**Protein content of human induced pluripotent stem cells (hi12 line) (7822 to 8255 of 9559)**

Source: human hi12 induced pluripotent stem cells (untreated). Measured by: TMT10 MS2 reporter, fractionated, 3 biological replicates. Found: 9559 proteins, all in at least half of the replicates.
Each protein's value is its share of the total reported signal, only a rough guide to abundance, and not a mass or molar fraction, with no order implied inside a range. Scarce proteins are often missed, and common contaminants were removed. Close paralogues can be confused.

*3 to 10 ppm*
gene	protein_name
ABCA1	Phospholipid-transporting ATPase ABCA1
ACP3	Prostatic acid phosphatase
ADAM23	Disintegrin and metalloproteinase domain-containing protein 23
ADAT1	tRNA-specific adenosine deaminase 1
AGFG2	Arf-GAP domain and FG repeat-containing protein 2
AGO3	Protein argonaute-3
AGPAT2	1-acyl-sn-glycerol-3-phosphate acyltransferase beta
AGT	Angiotensinogen
AHI1	Jouberin
AKNA	Microtubule organization protein AKNA
AKR1D1	Aldo-keto reductase family 1 member D1
ALKBH3	Alpha-ketoglutarate-dependent dioxygenase alkB homolog 3
ALKBH7	Alpha-ketoglutarate-dependent dioxygenase alkB homolog 7, mitochondrial
ALOX15	Polyunsaturated fatty acid lipoxygenase ALOX15
AMER1	APC membrane recruitment protein 1
AMPD3	AMP deaminase 3
ANGEL1	Protein angel homolog 1
ANKRD52	Serine/threonine-protein phosphatase 6 regulatory ankyrin repeat subunit C
ANKRD54	Ankyrin repeat domain-containing protein 54
ANTXR2	Anthrax toxin receptor 2
AP1S1	AP-1 complex subunit sigma-1A
AP4S1	AP-4 complex subunit sigma-1
APLF	Aprataxin and PNK-like factor
APOBEC3B	DNA dC->dU-editing enzyme APOBEC-3B
ARHGAP45	Rho GTPase-activating protein 45
ARSL	Arylsulfatase L
ARV1	Protein ARV1
ATG10	Ubiquitin-like-conjugating enzyme ATG10
ATP5PF	ATP synthase peripheral stalk subunit F6, mitochondrial
ATP7B	Copper-transporting ATPase 2
B4GALT1	Beta-1,4-galactosyltransferase 1
BAHD1	Bromo adjacent homology domain-containing 1 protein
BAK1	Bcl-2 homologous antagonist/killer
BCAR3	Breast cancer anti-estrogen resistance protein 3
BCL7C	B-cell CLL/lymphoma 7 protein family member C
BDP1	Transcription factor TFIIIB component B'' homolog
BEND5	BEN domain-containing protein 5
BICRAL	BRD4-interacting chromatin-remodeling complex-associated protein-like
BLOC1S1	Biogenesis of lysosome-related organelles complex 1 subunit 1
C14orf119	Uncharacterized protein C14orf119
C1orf43	Protein C1orf43
C2CD3	C2 domain-containing protein 3
C6orf47	Uncharacterized protein C6orf47
C6orf89	Bombesin receptor-activated protein C6orf89
CABLES1	CDK5 and ABL1 enzyme substrate 1
CACNG6	Voltage-dependent calcium channel gamma-6 subunit
CAMK1D	Calcium/calmodulin-dependent protein kinase type 1D
CCDC106	Coiled-coil domain-containing protein 106
CCND2	G1/S-specific cyclin-D2
CDC42EP3	Cdc42 effector protein 3
CDH11	Cadherin-11
CDKN3	Cyclin-dependent kinase inhibitor 3
CDPF1	Cysteine-rich DPF motif domain-containing protein 1
CENPN	Centromere protein N
CENPO	Centromere protein O
CEP128	Centrosomal protein of 128 kDa
CEP164	Centrosomal protein of 164 kDa
CEP68	Centrosomal protein of 68 kDa
CEP72	Centrosomal protein of 72 kDa
CEPT1	Choline/ethanolaminephosphotransferase 1
CFAP410	Cilia- and flagella-associated protein 410
CHST2	Carbohydrate sulfotransferase 2
CHST7	Carbohydrate sulfotransferase 7
CIAO2A	Cytosolic iron-sulfur assembly component 2A
CIAO2B	Cytosolic iron-sulfur assembly component 2B
CLMN	Calmin
CLN6	Ceroid-lipofuscinosis neuronal protein 6
CLSTN3	Calsyntenin-3
COL16A1	Collagen alpha-1(XVI) chain
COLGALT2	Procollagen galactosyltransferase 2
COMMD5	COMM domain-containing protein 5
COMP	Cartilage oligomeric matrix protein
COX17	Cytochrome c oxidase copper chaperone
CP	Ceruloplasmin
CRAMP1	Protein cramped-like
CRY2	Cryptochrome-2
CTDSP2	Carboxy-terminal domain RNA polymerase II polypeptide A small phosphatase 2
CTHRC1	Collagen triple helix repeat-containing protein 1
CUL9	Cullin-9
CYP26A1	Cytochrome P450 26A1
DENND3	DENN domain-containing protein 3
DGKD	Diacylglycerol kinase delta
DHRS3	Short-chain dehydrogenase/reductase 3
DLGAP1	Disks large-associated protein 1
DNAJB9	DnaJ homolog subfamily B member 9
DNAJC14	DnaJ homolog subfamily C member 14
DNLZ	DNL-type zinc finger protein
DOK1	Docking protein 1
DPPA2	Developmental pluripotency-associated protein 2
DTX3	Probable E3 ubiquitin-protein ligase DTX3
DUS4L	tRNA-dihydrouridine(20a/20b) synthase [NAD(P)+]-like
DYNC2I1	Cytoplasmic dynein 2 intermediate chain 1
E4F1	Transcription factor E4F1
EEF1AKMT4/EEF1AKMT4-ECE2	EEF1A lysine methyltransferase 4
EFNB2	Ephrin-B2
EFNB3	Ephrin-B3
EIF4E3	Eukaryotic translation initiation factor 4E type 3
ELAPOR2	Endosome/lysosome-associated apoptosis and autophagy regulator family member 2
ENDOD1	Endonuclease domain-containing 1 protein
ENGASE	Cytosolic endo-beta-N-acetylglucosaminidase
EPDR1	Mammalian ependymin-related protein 1
EPHX3	Epoxide hydrolase 3
EPM2AIP1	EPM2A-interacting protein 1
ERCC6L2	DNA excision repair protein ERCC-6-like 2
ERN1	Serine/threonine-protein kinase/endoribonuclease IRE1
ERRFI1	ERBB receptor feedback inhibitor 1
ERVH48-1	Suppressyn
EXT1	Exostosin-1
F2R	Proteinase-activated receptor 1
F3	Tissue factor
FABP6	Gastrotropin
FAM110B	Protein FAM110B
FAM174B	Membrane protein FAM174B
FAM184A	Protein FAM184A
FAM210B	Protein FAM210B, mitochondrial
FBH1	F-box DNA helicase 1
FBP1	Fructose-1,6-bisphosphatase 1
FCHSD1	F-BAR and double SH3 domains protein 1
FCSK	L-fucose kinase
FGFR4	Fibroblast growth factor receptor 4
FGFRL1	Fibroblast growth factor receptor-like 1
FIGN	Fidgetin
FIGNL2	Fidgetin-like protein 2
FLRT3	Leucine-rich repeat transmembrane protein FLRT3
FOLR1	Folate receptor alpha
FOXA3	Hepatocyte nuclear factor 3-gamma
FRY	Protein furry homolog
FXYD7	FXYD domain-containing ion transport regulator 7
FZD6	Frizzled-6
GAL	Galanin peptides
GALNT10	Polypeptide N-acetylgalactosaminyltransferase 10
GANC	Neutral alpha-glucosidase C
GAS2L3	GAS2-like protein 3
GCNT1	Beta-1,3-galactosyl-O-glycosyl-glycoprotein beta-1,6-N-acetylglucosaminyltransferase
GDPD2	Glycerophosphoinositol inositolphosphodiesterase GDPD2
GEMIN7	Gem-associated protein 7
GLRX2	Glutaredoxin-2, mitochondrial
GLRX5	Glutaredoxin-related protein 5, mitochondrial
GLT8D2	Glycosyltransferase 8 domain-containing protein 2
GPN2	GPN-loop GTPase 2
GPRASP3	G protein-coupled receptor associated sorting protein 3
GSTM5	Glutathione S-transferase Mu 5
GTF2IRD1	General transcription factor II-I repeat domain-containing protein 1
H1-6	Histone H1t
HAAO	3-hydroxyanthranilate 3,4-dioxygenase
HDAC10	Polyamine deacetylase HDAC10
HGFAC	Hepatocyte growth factor activator serine protease
HLA-B	HLA class I histocompatibility antigen, B alpha chain
HRC	Sarcoplasmic reticulum histidine-rich calcium-binding protein
HS6ST1	Heparan-sulfate 6-O-sulfotransferase 1
IFFO2	Intermediate filament family orphan 2
IFI35	Interferon-induced 35 kDa protein
IFIT5	Interferon-induced protein with tetratricopeptide repeats 5
IGFBP5	Insulin-like growth factor-binding protein 5
IGFBPL1	Insulin-like growth factor-binding protein-like 1
IKZF5	Zinc finger protein Pegasus
IL18	Interleukin-18
INO80D	INO80 complex subunit D
IRF2	Interferon regulatory factor 2
ITGA4	Integrin alpha-4
ITGB3BP	Centromere protein R
JCAD	Junctional cadherin 5-associated protein
K7EQZ3	Kunitz-type protease inhibitor 2
KATNBL1	KATNB1-like protein 1
KBTBD6	Kelch repeat and BTB domain-containing protein 6
KCNAB2	Voltage-gated potassium channel subunit beta-2
KDM5D	Lysine-specific demethylase 5D
KIAA1549	UPF0606 protein KIAA1549
KLF3	Krueppel-like factor 3
KLHDC3	Kelch domain-containing protein 3
KLHDC7A	Kelch domain-containing protein 7A
KLHL13	Kelch-like protein 13
KLHL15	Kelch-like protein 15
KLHL5	Kelch-like protein 5
KMT5C	Histone-lysine N-methyltransferase KMT5C
KRTCAP3	Keratinocyte-associated protein 3
L3HYPDH	Trans-3-hydroxy-L-proline dehydratase
LEFTY2	Left-right determination factor 2
LIMS2	LIM and senescent cell antigen-like-containing domain protein 2
LIPE	Hormone-sensitive lipase
LIPT2	Octanoyl-[acyl-carrier-protein]:protein N-octanoyltransferase LIPT2, mitochondrial
LMOD1	Leiomodin-1
LPCAT4	Lysophospholipid acyltransferase LPCAT4
LRCH1	Leucine-rich repeat and calponin homology domain-containing protein 1
LRRC8B	Volume-regulated anion channel subunit LRRC8B
LRRC8E	Volume-regulated anion channel subunit LRRC8E
LYSMD1	LysM and putative peptidoglycan-binding domain-containing protein 1
MACC1	Metastasis-associated in colon cancer protein 1
MAGEA4	Melanoma-associated antigen 4
MANEA	Glycoprotein endo-alpha-1,2-mannosidase
MAPT	Microtubule-associated protein tau
MCM9	DNA helicase MCM9
MCPH1	Microcephalin
MCRIP2	MAPK regulated corepressor interacting protein 2
MCTS2	Malignant T-cell-amplified sequence 2
MDP1	Magnesium-dependent phosphatase 1
MED7	Mediator of RNA polymerase II transcription subunit 7
METTL2A	tRNA N(3)-cytidine methyltransferase METTL2A
MGARP	Protein MGARP
MICB	MHC class I polypeptide-related sequence B
MKNK2	MAP kinase-interacting serine/threonine-protein kinase 2
MLH3	DNA mismatch repair protein Mlh3
MLKL	Mixed lineage kinase domain-like protein
MLPH	Melanophilin
MOB3B	MOB kinase activator 3B
MOSPD1	Motile sperm domain-containing protein 1
MPDU1	Mannose-P-dolichol utilization defect 1 protein
MSL3	MSL complex subunit 3
MTBP	Mdm2-binding protein
MTMR8	Phosphatidylinositol-3,5-bisphosphate 3-phosphatase MTMR8
MVB12B	Multivesicular body subunit 12B
MYADM	Myeloid-associated differentiation marker
MYC	Myc proto-oncogene protein
NAB1	NGFI-A-binding protein 1
NAT9	N-acetyltransferase 9
NBDY	Negative regulator of P-body association
NCBP2AS2	Protein NCBP2AS2
NEDD9	Enhancer of filamentation 1
NEU3	Sialidase-3
NFATC3	Nuclear factor of activated T-cells, cytoplasmic 3
NFIL3	Nuclear factor interleukin-3-regulated protein
NFYA	Nuclear transcription factor Y subunit alpha
NGFR	Tumor necrosis factor receptor superfamily member 16
NHLRC3	NHL repeat-containing protein 3
NHSL2	NHS-like protein 2
NMI	N-myc-interactor
NODAL	Nodal homolog
NR2C2	Nuclear receptor subfamily 2 group C member 2
NRCAM	Neuronal cell adhesion molecule
NSL1	Kinetochore-associated protein NSL1 homolog
NTAQ1	Protein N-terminal glutamine amidohydrolase
OGG1	N-glycosylase/DNA lyase
OLFML2A	Olfactomedin-like protein 2A
OPHN1	Oligophrenin-1
OSCP1	Protein OSCP1
OTUD3	OTU domain-containing protein 3
OTUD5	OTU domain-containing protein 5
OXSM	3-oxoacyl-[acyl-carrier-protein] synthase, mitochondrial
P2RX4	P2X purinoceptor 4
P4HTM	Transmembrane prolyl 4-hydroxylase
PABIR2	PABIR family member 2
PANK3	Pantothenate kinase 3
PCDHB2	Protocadherin beta-2
PCMTD2	Protein-L-isoaspartate O-methyltransferase domain-containing protein 2
PDE9A	High affinity cGMP-specific 3',5'-cyclic phosphodiesterase 9A
PET117	Protein PET117 homolog, mitochondrial
PGBD5	PiggyBac transposable element-derived protein 5
PGK2	Phosphoglycerate kinase 2
PHETA2	Sesquipedalian-2
PHF1	PHD finger protein 1
PHLDB3	Pleckstrin homology-like domain family B member 3
PHYHIP	Phytanoyl-CoA hydroxylase-interacting protein
PI16	Peptidase inhibitor 16
PIEZO1	Piezo-type mechanosensitive ion channel component 1
PIGA	Phosphatidylinositol N-acetylglucosaminyltransferase subunit A
PIGN	GPI ethanolamine phosphate transferase 1
PIK3CA	Phosphatidylinositol 4,5-bisphosphate 3-kinase catalytic subunit alpha isoform
PIK3CD	Phosphatidylinositol 4,5-bisphosphate 3-kinase catalytic subunit delta isoform
PLAT	Tissue-type plasminogen activator
PLAUR	Urokinase plasminogen activator surface receptor
PLCD3	1-phosphatidylinositol 4,5-bisphosphate phosphodiesterase delta-3
PLCXD1	PI-PLC X domain-containing protein 1
PLEKHA3	Pleckstrin homology domain-containing family A member 3
PLEKHM1	Pleckstrin homology domain-containing family M member 1
PLPP6	Polyisoprenoid diphosphate/phosphate phosphohydrolase PLPP6
POM121	Nuclear envelope pore membrane protein POM 121
PPP1R12B	Protein phosphatase 1 regulatory subunit 12B
PPP1R14B	Protein phosphatase 1 regulatory subunit 14B
PPP1R26	Protein phosphatase 1 regulatory subunit 26
PPP1R3B	Protein phosphatase 1 regulatory subunit 3B
PPP3R1	Calcineurin subunit B type 1
PRDM11	PR domain-containing protein 11
PRDM2	PR domain zinc finger protein 2
PRICKLE2	Prickle-like protein 2
PRKD3	Serine/threonine-protein kinase D3
PTPRU	Receptor-type tyrosine-protein phosphatase U
PTRH1	Peptidyl-tRNA hydrolase
PXMP2	Peroxisomal membrane protein 2
RAB22A	Ras-related protein Rab-22A
RAB27A	Ras-related protein Rab-27A
RAB3IL1	Guanine nucleotide exchange factor for Rab-3A
RABIF	Guanine nucleotide exchange factor MSS4
RAD9A	Cell cycle checkpoint control protein RAD9A
RBL1	Retinoblastoma-like protein 1
RBM4B	RNA-binding protein 4B
REEP6	Receptor expression-enhancing protein 6
RELB	Transcription factor RelB
REX1BD	Required for excision 1-B domain-containing protein
RFFL	E3 ubiquitin-protein ligase rififylin
RFXAP	Regulatory factor X-associated protein
RGS19	Regulator of G-protein signaling 19
RHBDD3	Rhomboid domain-containing protein 3
RNF139	E3 ubiquitin-protein ligase RNF139
RNF149	E3 ubiquitin-protein ligase RNF149
RNFT2	E3 ubiquitin-protein ligase RNFT2
RPGR	X-linked retinitis pigmentosa GTPase regulator
RPP25	Ribonuclease P protein subunit p25
RTEL1	Regulator of telomere elongation helicase 1
RTP1	Receptor-transporting protein 1
SARG	Specifically androgen-regulated gene protein
SCAND1	SCAN domain-containing protein 1
SCAPER	S phase cyclin A-associated protein in the endoplasmic reticulum
SCRN3	Secernin-3
SDHAF4	Succinate dehydrogenase assembly factor 4, mitochondrial
SEMA4A	Semaphorin-4A
SETD5	Histone-lysine N-methyltransferase SETD5
SETD7	Histone-lysine N-methyltransferase SETD7
SGCB	Beta-sarcoglycan
SGK3	Serine/threonine-protein kinase Sgk3
SGMS1	Phosphatidylcholine:ceramide cholinephosphotransferase 1
SGSM3	Small G protein signaling modulator 3
SH3YL1	SH3 domain-containing YSC84-like protein 1
SHANK2	
SHB	SH2 domain-containing adapter protein B
SIAE	Sialate O-acetylesterase
SIGMAR1	Sigma non-opioid intracellular receptor 1
SIRPA	Tyrosine-protein phosphatase non-receptor type substrate 1
SIRT6	NAD-dependent protein deacylase sirtuin-6
SKI	Ski oncogene
SLC16A10	Monocarboxylate transporter 10
SLC16A2	Monocarboxylate transporter 8
SLC19A2	Thiamine transporter 1
SLC1A1	Excitatory amino acid transporter 3
SLC23A2	Solute carrier family 23 member 2
SLC29A3	Equilibrative nucleoside transporter 3
SLC35A2	UDP-galactose translocator
SLC35A5	UDP-sugar transporter protein SLC35A5
SLC52A2	Solute carrier family 52, riboflavin transporter, member 2
SLC6A15	Sodium-dependent neutral amino acid transporter B(0)AT2
SLC7A6	Y+L amino acid transporter 2
SLCO3A1	Solute carrier organic anion transporter family member 3A1
SNAPC5	snRNA-activating protein complex subunit 5
SNRNP25	U11/U12 small nuclear ribonucleoprotein 25 kDa protein
SNX13	Sorting nexin-13
SNX25	Sorting nexin-25
SOCS6	Suppressor of cytokine signaling 6
SOX9	Transcription factor SOX-9
SP110	Sp110 nuclear body protein
SPATA24	Spermatogenesis-associated protein 24
SPATA33	Spermatogenesis-associated protein 33
SPEG	Striated muscle preferentially expressed protein kinase
SSX2IP	Afadin- and alpha-actinin-binding protein
STAMBPL1	AMSH-like protease
STC2	Stanniocalcin-2
STK17B	Serine/threonine-protein kinase 17B
STN1	CST complex subunit STN1
SUPT3H	Transcription initiation protein SPT3 homolog
SWSAP1	ATPase SWSAP1
SYNM	Synemin
TADA2B	Transcriptional adapter 2-beta
TAF4B	Transcription initiation factor TFIID subunit 4B
TAGLN3	Transgelin-3
TARS3	Threonine--tRNA ligase 2, cytoplasmic
TATDN2	3'-5' RNA nuclease TATDN2
TBC1D8B	TBC1 domain family member 8B
TC2N	Tandem C2 domains nuclear protein
TESK2	Dual specificity testis-specific protein kinase 2
TFPI2	Tissue factor pathway inhibitor 2
TGDS	dTDP-D-glucose 4,6-dehydratase
THAP1	THAP domain-containing protein 1
THSD4	Thrombospondin type-1 domain-containing protein 4
THSD7A	Thrombospondin type-1 domain-containing protein 7A
TIMM10	Mitochondrial import inner membrane translocase subunit Tim10
TIMM10B	Mitochondrial import inner membrane translocase subunit Tim10 B
TIMP1	Metalloproteinase inhibitor 1
TM2D2	TM2 domain-containing protein 2
TMC6	Transmembrane channel-like protein 6
TMEM100	Transmembrane protein 100
TMEM120A	Transmembrane protein 120A
TMEM222	Transmembrane protein 222
TMOD2	Tropomodulin-2
TMTC4	Protein O-mannosyl-transferase TMTC4
TMUB2	Transmembrane and ubiquitin-like domain-containing protein 2
TNK2	Activated CDC42 kinase 1
TNRC18	Trinucleotide repeat-containing gene 18 protein
TOMM40L	Mitochondrial import receptor subunit TOM40B
TOPAZ1	Protein TOPAZ1
TOR2A	Torsin-2A
TPGS2	Tubulin polyglutamylase complex subunit 2
TRAIP	E3 ubiquitin-protein ligase TRAIP
TRIM46	Tripartite motif-containing protein 46
TRIM9	E3 ubiquitin-protein ligase TRIM9
TRMU	Mitochondrial tRNA-specific 2-thiouridylase 1
TROAP	Tastin
TRPM4	Transient receptor potential cation channel subfamily M member 4
TSPAN9	Tetraspanin-9
TTC39B	Tetratricopeptide repeat protein 39B
TTL	Tubulin--tyrosine ligase
UNC5B	Netrin receptor UNC5B
UNC93B1	Protein unc-93 homolog B1
UNKL	Putative E3 ubiquitin-protein ligase UNKL
USP40	Ubiquitin carboxyl-terminal hydrolase 40
USP43	Ubiquitin carboxyl-terminal hydrolase 43
UTF1	Undifferentiated embryonic cell transcription factor 1
VSIG10	V-set and immunoglobulin domain-containing protein 10
WASHC3	WASH complex subunit 3
WFIKKN1	WAP, Kazal, immunoglobulin, Kunitz and NTR domain-containing protein 1
WWTR1	WW domain-containing transcription regulator protein 1
XYLB	Xylulose kinase
YIF1A	Protein YIF1A
YIPF1	Protein YIPF1
YJU2B	Probable splicing factor YJU2B
YY1AP1	YY1-associated protein 1
ZBTB7A	Zinc finger and BTB domain-containing protein 7A
ZCCHC24	Zinc finger CCHC domain-containing protein 24
ZDHHC15	Palmitoyltransferase ZDHHC15
ZDHHC21	Palmitoyltransferase ZDHHC21
ZFAND2B	AN1-type zinc finger protein 2B
ZFP62	Zinc finger protein 62 homolog
ZHX1-C8orf76/C8orf76	Zinc fingers and homeoboxes protein 1, isoform 2
ZNF12	Zinc finger protein 12
ZNF174	Zinc finger protein 174
ZNF20	Zinc finger protein 20
ZNF202	Zinc finger protein 202
ZNF254	Zinc finger protein 254
ZNF280B	Zinc finger protein 280B
ZNF282	Zinc finger protein 282
ZNF316	Zinc finger protein 316
ZNF35	Zinc finger protein 35
ZNF417	Zinc finger protein 417
ZNF428	Zinc finger protein 428
ZNF43	Zinc finger protein 43
ZNF526	Zinc finger protein 526
ZNF562	Zinc finger protein 562
ZNF564	Zinc finger protein 564
ZNF569	Zinc finger protein 569
ZNF626	Zinc finger protein 626
ZNF627	Zinc finger protein 627
ZNF672	Zinc finger protein 672
ZNF7	Zinc finger protein 7
ZNF765	Zinc finger protein 765
ZSCAN18	Zinc finger and SCAN domain-containing protein 18
ZSCAN26	Zinc finger and SCAN domain-containing protein 26
ZSWIM1	Zinc finger SWIM domain-containing protein 1